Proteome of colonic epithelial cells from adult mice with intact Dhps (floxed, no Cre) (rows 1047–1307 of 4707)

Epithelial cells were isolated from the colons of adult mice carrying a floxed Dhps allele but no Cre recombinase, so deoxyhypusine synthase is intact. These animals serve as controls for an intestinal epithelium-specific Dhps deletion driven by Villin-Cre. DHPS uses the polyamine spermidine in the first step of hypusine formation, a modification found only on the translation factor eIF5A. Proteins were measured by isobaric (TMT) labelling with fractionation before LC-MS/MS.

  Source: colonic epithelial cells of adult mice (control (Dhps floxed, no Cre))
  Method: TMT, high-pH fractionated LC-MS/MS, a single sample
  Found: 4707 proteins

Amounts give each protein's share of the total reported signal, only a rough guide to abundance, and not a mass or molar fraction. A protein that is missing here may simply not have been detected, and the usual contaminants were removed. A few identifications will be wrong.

Idi1 (Isopentenyl-diphosphate Delta-isomerase 1): 110 ppm; Cotl1 (Coactosin-like protein): 110 ppm; Ero1a (ERO1-like protein alpha): 110 ppm; Ndufaf2 (NADH dehydrogenase [ubiquinone] 1 alpha subcomplex assembly factor 2): 110 ppm; Smc1a (Structural maintenance of chromosomes protein 1A): 110 ppm; St14 (Suppressor of tumorigenicity 14 protein homolog): 110 ppm; Tmf1 (TATA element modulatory factor): 100 ppm; Chp1 (Calcineurin B homologous protein 1): 100 ppm; Lars2 (Probable leucine--tRNA ligase, mitochondrial): 100 ppm; Plcd1 (1-phosphatidylinositol 4,5-bisphosphate phosphodiesterase delta-1): 100 ppm; Tor1aip1 (Torsin-1A-interacting protein 1): 100 ppm; Psmc6 (26S proteasome regulatory subunit 10B): 100 ppm; Rps15 (Small ribosomal subunit protein uS19): 100 ppm; Sec11a (Signal peptidase complex catalytic subunit SEC11A): 100 ppm; Gale (UDP-glucose 4-epimerase): 100 ppm; Nop58 (Nucleolar protein 58): 100 ppm; Sco1 (Protein SCO1 homolog, mitochondrial): 100 ppm; Alg5 (Dolichyl-phosphate beta-glucosyltransferase): 100 ppm; Ctsz (Cathepsin Z): 100 ppm; Nup98 (Nuclear pore complex protein Nup98-Nup96): 100 ppm.
Mcee (Methylmalonyl-CoA epimerase, mitochondrial): 100 ppm; Cd151 (CD151 antigen): 100 ppm; Dap3 (Small ribosomal subunit protein mS29): 100 ppm; Cpox (Oxygen-dependent coproporphyrinogen-III oxidase, mitochondrial): 100 ppm; Fuca2 (Plasma alpha-L-fucosidase): 100 ppm; Vat1 (Synaptic vesicle membrane protein VAT-1 homolog): 100 ppm; Galnt10 (Polypeptide N-acetylgalactosaminyltransferase 10): 100 ppm; Cdhr2 (Cadherin-related family member 2): 100 ppm; Atp6v1e1 (V-type proton ATPase subunit E 1): 100 ppm; Myo7b (Unconventional myosin-VIIb): 100 ppm; Dpep1 (Dipeptidase 1): 100 ppm; Scpep1 (Retinoid-inducible serine carboxypeptidase): 100 ppm; Trpm4 (Transient receptor potential cation channel subfamily M member 4): 100 ppm; Acad10 (Acyl-CoA dehydrogenase family member 10): 100 ppm; Hint1 (Adenosine 5'-monophosphoramidase HINT1): 100 ppm; Smc3 (Structural maintenance of chromosomes protein 3): 100 ppm; Oxsm (3-oxoacyl-[acyl-carrier-protein] synthase, mitochondrial): 100 ppm; Gusb (Beta-glucuronidase): 100 ppm; Spcs1 (Signal peptidase complex subunit 1): 100 ppm; Uap1 (UDP-N-acetylhexosamine pyrophosphorylase): 100 ppm.
Syne2 (Nesprin-2): 100 ppm; Plin3 (Perilipin-3): 100 ppm; Q91WE4 (UPF0729 protein C18orf32 homolog): 100 ppm; Akr1b1 (Aldo-keto reductase family 1 member B1): 100 ppm; Nup155 (Nuclear pore complex protein Nup155): 100 ppm; H2-K1 (H-2 class I histocompatibility antigen, K-B alpha chain): 100 ppm; Acin1 (Apoptotic chromatin condensation inducer in the nucleus): 100 ppm; Mesd (LRP chaperone MESD): 99 ppm; Hcfc1 (Host cell factor 1): 99 ppm; Tmem87a (Transmembrane protein 87A): 99 ppm; Ceacam1 (Cell adhesion molecule CEACAM1): 99 ppm; Tubb5 (Tubulin beta-5 chain): 99 ppm; Nolc1 (Nucleolar and coiled-body phosphoprotein 1): 99 ppm; Hmox2 (Heme oxygenase 2): 99 ppm; Cyp4f14 (Leukotriene-B4 omega-hydroxylase 3): 99 ppm; Nop56 (Nucleolar protein 56): 98 ppm; Sypl1 (Synaptophysin-like protein 1): 98 ppm; Stx12 (Syntaxin-12): 98 ppm; Tjp1 (Tight junction protein 1): 97 ppm; Mrpl37 (Large ribosomal subunit protein mL37): 97 ppm.
Ifi27l2b (Interferon alpha-inducible protein 27-like protein 2B): 97 ppm; Set (Protein SET): 97 ppm; Ptges3 (Prostaglandin E synthase 3): 97 ppm; Pmpcb (Mitochondrial-processing peptidase subunit beta): 97 ppm; U2af2 (Splicing factor U2AF 65 kDa subunit): 97 ppm; Cd177 (CD177 antigen): 97 ppm; Mrps31 (Small ribosomal subunit protein mS31): 96 ppm; Comt (Catechol O-methyltransferase): 96 ppm; Ddx1 (ATP-dependent RNA helicase DDX1): 96 ppm; Akr7a2 (Aflatoxin B1 aldehyde reductase member 2): 96 ppm; Psma5 (Proteasome subunit alpha type-5): 96 ppm; Hm13 (Signal peptide peptidase): 96 ppm; St3gal6 (Type 2 lactosamine alpha-2,3-sialyltransferase): 96 ppm; Rpl18 (Large ribosomal subunit protein eL18): 96 ppm; Spg7 (Mitochondrial inner membrane m-AAA protease component paraplegin): 95 ppm; Prrc1 (Protein PRRC1): 95 ppm; Erlin1 (Erlin-1): 95 ppm; Afdn (Afadin): 95 ppm; B3gnt7 (UDP-GlcNAc:betaGal beta-1,3-N-acetylglucosaminyltransferase 7): 95 ppm; Mtx1 (Metaxin-1): 95 ppm.
Adam10 (Disintegrin and metalloproteinase domain-containing protein 10): 95 ppm; Tmed3 (Transmembrane emp24 domain-containing protein 3): 94 ppm; Cbr2 (Carbonyl reductase [NADPH] 2): 94 ppm; Sec23b (Protein transport protein Sec23B): 94 ppm; Psmc4 (26S proteasome regulatory subunit 6B): 94 ppm; Rpl38 (Large ribosomal subunit protein eL38): 93 ppm; Irgm1 (Immunity-related GTPase family M protein 1): 93 ppm; Tmco1 (Calcium load-activated calcium channel): 93 ppm; Mrpl39 (Large ribosomal subunit protein mL39): 93 ppm; Naxe (NAD(P)H-hydrate epimerase): 93 ppm; Arl1 (ADP-ribosylation factor-like protein 1): 93 ppm; Psmb5 (Proteasome subunit beta type-5): 93 ppm; Mrps26 (Small ribosomal subunit protein mS26): 93 ppm; Ybx1 (Y-box-binding protein 1): 92 ppm; Acot2 (Acyl-coenzyme A thioesterase 2, mitochondrial): 92 ppm; Acsl5 (Long-chain-fatty-acid--CoA ligase 5): 92 ppm; Snrpg (Small nuclear ribonucleoprotein G): 92 ppm; Golga4 (Golgin subfamily A member 4): 92 ppm; Agps (Alkyldihydroxyacetonephosphate synthase, peroxisomal): 92 ppm; Ndufaf4 (NADH dehydrogenase [ubiquinone] 1 alpha subcomplex assembly factor 4): 92 ppm.
Tars1 (Threonine--tRNA ligase 1, cytoplasmic): 92 ppm; Lamp2 (Lysosome-associated membrane glycoprotein 2): 91 ppm; Nucb2 (Nucleobindin-2): 91 ppm; Cdk5rap3 (CDK5 regulatory subunit-associated protein 3): 91 ppm; Mrpl4 (Large ribosomal subunit protein uL4m): 91 ppm; Lrp1 (Prolow-density lipoprotein receptor-related protein 1): 91 ppm; Efhd2 (EF-hand domain-containing protein D2): 91 ppm; Psma2 (Proteasome subunit alpha type-2): 90 ppm; Acot9 (Acyl-coenzyme A thioesterase 9, mitochondrial): 90 ppm; Psmd13 (26S proteasome non-ATPase regulatory subunit 13): 90 ppm; Pitpna (Phosphatidylinositol transfer protein alpha isoform): 90 ppm; Sdf2l1 (Stromal cell-derived factor 2-like protein 1): 90 ppm; Lss (Lanosterol synthase): 90 ppm; Acp6 (Lysophosphatidic acid phosphatase type 6): 90 ppm; Erh (Enhancer of rudimentary homolog): 89 ppm; Surf1 (Surfeit locus protein 1): 89 ppm; Micu2 (Calcium uptake protein 2, mitochondrial): 89 ppm; Fam234a (Protein FAM234A): 89 ppm; Dynll2 (Dynein light chain 2, cytoplasmic): 89 ppm; Erbin (Erbin): 89 ppm.
Ugt1a6 (UDP-glucuronosyltransferase 1A6): 89 ppm; Actr1b (Beta-centractin): 89 ppm; Pgap1 (GPI inositol-deacylase): 89 ppm; Picalm (Phosphatidylinositol-binding clathrin assembly protein): 89 ppm; Snx2 (Sorting nexin-2): 89 ppm; Clic1 (Chloride intracellular channel protein 1): 88 ppm; Mrpl1 (Large ribosomal subunit protein uL1m): 88 ppm; Plpbp (Pyridoxal phosphate homeostasis protein): 88 ppm; Hnrnpdl (Heterogeneous nuclear ribonucleoprotein D-like): 88 ppm; Cox6a1 (Cytochrome c oxidase subunit 6A1, mitochondrial): 88 ppm; Tmlhe (Trimethyllysine dioxygenase, mitochondrial): 87 ppm; Camk2d (Calcium/calmodulin-dependent protein kinase type II subunit delta): 87 ppm; Mrpl17 (Large ribosomal subunit protein bL17m): 87 ppm; Mrpl2 (Large ribosomal subunit protein uL2m): 87 ppm; Pcbd2 (Pterin-4-alpha-carbinolamine dehydratase 2): 87 ppm; Txnrd1 (Thioredoxin reductase 1, cytoplasmic): 87 ppm; Slc4a2 (Anion exchange protein 2): 87 ppm; Psmd6 (26S proteasome non-ATPase regulatory subunit 6): 87 ppm; Smarca4 (SWI/SNF-related matrix-associated actin-dependent regulator of chromatin subfamily A member 4): 87 ppm; Ufl1 (E3 UFM1-protein ligase 1): 87 ppm.
Zmpste24 (CAAX prenyl protease 1 homolog): 87 ppm; Aldh1a1 (Aldehyde dehydrogenase 1A1): 86 ppm; Gars1 (Glycine--tRNA ligase): 86 ppm; Ilf2 (Interleukin enhancer-binding factor 2): 86 ppm; Golim4 (Golgi integral membrane protein 4): 86 ppm; Mrps15 (Small ribosomal subunit protein uS15m): 86 ppm; S100a11 (Protein S100-A11): 86 ppm; Slc35a1 (CMP-sialic acid transporter): 86 ppm; Creld2 (Protein disulfide isomerase Creld2): 86 ppm; Ube2v1 (Ubiquitin-conjugating enzyme E2 variant 1): 85 ppm; Fdxr (NADPH:adrenodoxin oxidoreductase, mitochondrial): 85 ppm; Slmap (Sarcolemmal membrane-associated protein): 85 ppm; Psmd3 (26S proteasome non-ATPase regulatory subunit 3): 85 ppm; Pgm2 (Phosphopentomutase): 85 ppm; Vasp (Vasodilator-stimulated phosphoprotein): 85 ppm; Lars1 (Leucine--tRNA ligase, cytoplasmic): 85 ppm; Iscu (Iron-sulfur cluster assembly enzyme ISCU): 85 ppm; Itga3 (Integrin alpha-3): 84 ppm; Rbm25 (RNA-binding protein 25): 84 ppm; Fbl (rRNA 2'-O-methyltransferase fibrillarin): 84 ppm.
Sfn (14-3-3 protein sigma): 84 ppm; Mrps9 (Small ribosomal subunit protein uS9m): 84 ppm; Gcn1 (Stalled ribosome sensor GCN1): 83 ppm; Mrps27 (Small ribosomal subunit protein mS27): 83 ppm; Tes (Testin): 83 ppm; Akap1 (A-kinase anchor protein 1, mitochondrial): 83 ppm; Coro1a (Coronin-1A): 83 ppm; Hp1bp3 (Heterochromatin protein 1-binding protein 3): 83 ppm; Mrps23 (Small ribosomal subunit protein mS23): 83 ppm; Ddx21 (Nucleolar RNA helicase 2): 83 ppm; Psmc5 (26S proteasome regulatory subunit 8): 82 ppm; Cd44 (CD44 antigen): 82 ppm; Timm9 (Mitochondrial import inner membrane translocase subunit Tim9): 82 ppm; Mrpl41 (Large ribosomal subunit protein mL41): 82 ppm; Apoe (Apolipoprotein E): 82 ppm; Insl5 (Insulin-like peptide INSL5): 82 ppm; Auh (Methylglutaconyl-CoA hydratase, mitochondrial): 81 ppm; Mmaa (Methylmalonic aciduria type A homolog, mitochondrial): 81 ppm; Vps35 (Vacuolar protein sorting-associated protein 35): 81 ppm; Rtcb (RNA-splicing ligase RtcB homolog): 81 ppm.
Eci2 (Enoyl-CoA delta isomerase 2): 81 ppm; Fdps (Farnesyl pyrophosphate synthase): 81 ppm; FAM120A (Constitutive coactivator of PPAR-gamma-like protein 1): 81 ppm; Tomm20 (Mitochondrial import receptor subunit TOM20 homolog): 80 ppm; Endog (Endonuclease G, mitochondrial): 80 ppm; Man2b1 (Lysosomal alpha-mannosidase): 80 ppm; Slc2a1 (Solute carrier family 2, facilitated glucose transporter member 1): 80 ppm; Ddx46 (Probable ATP-dependent RNA helicase DDX46): 80 ppm; Timm10 (Mitochondrial import inner membrane translocase subunit Tim10): 80 ppm; Kdelr1 (ER lumen protein-retaining receptor 1): 80 ppm; Capns1 (Calpain small subunit 1): 79 ppm; Gnb2 (Guanine nucleotide-binding protein G(I)/G(S)/G(T) subunit beta-2): 79 ppm; Dazap1 (DAZ-associated protein 1): 79 ppm; Gfm2 (Ribosome-releasing factor 2, mitochondrial): 79 ppm; Map2k1 (Dual specificity mitogen-activated protein kinase kinase 1): 79 ppm; Hnrnph2 (Heterogeneous nuclear ribonucleoprotein H2): 79 ppm; Eif2s2 (Eukaryotic translation initiation factor 2 subunit 2): 79 ppm; Ap2a2 (AP-2 complex subunit alpha-2): 79 ppm; mt-Nd2 (NADH-ubiquinone oxidoreductase chain 2): 79 ppm; Cbr3 (Carbonyl reductase [NADPH] 3): 79 ppm.
Gmppb (Mannose-1-phosphate guanylyltransferase catalytic subunit beta): 78 ppm; Rab25 (Ras-related protein Rab-25): 78 ppm; Ppp1r1b (Protein phosphatase 1 regulatory subunit 1B): 78 ppm; Glb1 (Beta-galactosidase): 78 ppm; Psmd8 (26S proteasome non-ATPase regulatory subunit 8): 78 ppm; Ola1 (Obg-like ATPase 1): 78 ppm; Fndc3a (Fibronectin type-III domain-containing protein 3A): 78 ppm; Mrpl49 (Large ribosomal subunit protein mL49): 78 ppm; Man1b1 (Endoplasmic reticulum mannosyl-oligosaccharide 1,2-alpha-mannosidase): 78 ppm; Mrpl44 (Large ribosomal subunit protein mL44): 78 ppm; Mgat4a (Alpha-1,3-mannosyl-glycoprotein 4-beta-N-acetylglucosaminyltransferase A): 77 ppm; Fubp1 (Far upstream element-binding protein 1): 77 ppm; Pfkp (ATP-dependent 6-phosphofructokinase, platelet type): 77 ppm; Nckap1 (Nck-associated protein 1): 77 ppm; Sec13 (Protein SEC13 homolog): 77 ppm; Suox (Sulfite oxidase, mitochondrial): 77 ppm; Nxpe4 (NXPE family member 4): 77 ppm; Bpnt1 (3'(2'),5'-bisphosphate nucleotidase 1): 77 ppm; Ephx1 (Epoxide hydrolase 1): 77 ppm; Sec23ip (SEC23-interacting protein): 77 ppm.
Spint2 (Kunitz-type protease inhibitor 2): 77 ppm; Timm13 (Mitochondrial import inner membrane translocase subunit Tim13): 77 ppm; Serpinb5 (Serpin B5): 76 ppm; Rps15a (Small ribosomal subunit protein uS8): 76 ppm; Stxbp3 (Syntaxin-binding protein 3): 76 ppm; Mix23 (Protein MIX23): 76 ppm; Nln (Neurolysin, mitochondrial): 76 ppm; Mrps18a (Large ribosomal subunit protein mL66): 76 ppm; Rpl32 (Large ribosomal subunit protein eL32): 76 ppm; Snrpa1 (U2 small nuclear ribonucleoprotein A'): 76 ppm; Ilf3 (Interleukin enhancer-binding factor 3): 76 ppm; Gpx2 (Glutathione peroxidase 2): 76 ppm; Faf2 (FAS-associated factor 2): 76 ppm; Prdx4 (Peroxiredoxin-4): 76 ppm; Mtrex (Exosome RNA helicase MTR4): 75 ppm; Dhodh (Dihydroorotate dehydrogenase (quinone), mitochondrial): 75 ppm; Myl12b (Myosin regulatory light chain 12B): 75 ppm; Dad1 (Dolichyl-diphosphooligosaccharide--protein glycosyltransferase subunit DAD1): 75 ppm; Ncstn (Nicastrin): 75 ppm; Aco1 (Cytoplasmic aconitate hydratase): 75 ppm.
Smpd3 (Sphingomyelin phosphodiesterase 3): 75 ppm; Rpl22 (Large ribosomal subunit protein eL22): 75 ppm; Sgsm3 (Small G protein signaling modulator 3): 75 ppm; Psma6 (Proteasome subunit alpha type-6): 74 ppm; Ubxn4 (UBX domain-containing protein 4): 74 ppm; Napg (Gamma-soluble NSF attachment protein): 74 ppm; Mylk (Myosin light chain kinase, smooth muscle): 74 ppm; Ssr2 (Translocon-associated protein subunit beta): 74 ppm; Slc35a3 (UDP-N-acetylglucosamine transporter): 73 ppm; Sec16a (Protein transport protein Sec16A): 73 ppm; Acsf3 (Malonate--CoA ligase ACSF3, mitochondrial): 73 ppm; Mrpl15 (Large ribosomal subunit protein uL15m): 73 ppm; Dnm1l (Dynamin-1-like protein): 73 ppm; Qars1 (Glutamine--tRNA ligase): 73 ppm; Rps14 (Small ribosomal subunit protein uS11): 73 ppm; Cryl1 (Lambda-crystallin homolog): 73 ppm; Txn2 (Thioredoxin, mitochondrial): 73 ppm; Cnn1 (Calponin-1): 73 ppm; Timm8a1 (Mitochondrial import inner membrane translocase subunit Tim8 A): 73 ppm; Zdhhc13 (Palmitoyltransferase ZDHHC13): 73 ppm.
Apoa4 (Apolipoprotein A-IV): 72 ppm.